== lytA – Membrane-bound protein LytA, Bacillus subtilis ==

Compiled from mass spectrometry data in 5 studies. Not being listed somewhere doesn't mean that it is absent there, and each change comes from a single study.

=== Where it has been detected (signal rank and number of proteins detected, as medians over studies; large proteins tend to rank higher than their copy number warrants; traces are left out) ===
* cultured cells | #780 of 1800 (3 studies, 480 to 1500)
* pellicle biofilm | #1500 of 2500 (1 study)

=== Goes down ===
* 3% ethanol (60 min) vs untreated, in stressosome deletion strain, in Bacillus subtilis PY79 cells with clean deletion of rsbRA-rsbS and all other stressosome components: quantified only in Deletion untreated (n=3)
* 20 h vs 8 h of biofilm growth, in pellicle biofilm of Bacillus subtilis NCIB 3610: 1.9× (n=3)
* 32 h vs 8 h of biofilm growth, in pellicle biofilm of Bacillus subtilis NCIB 3610: 3× (n=3)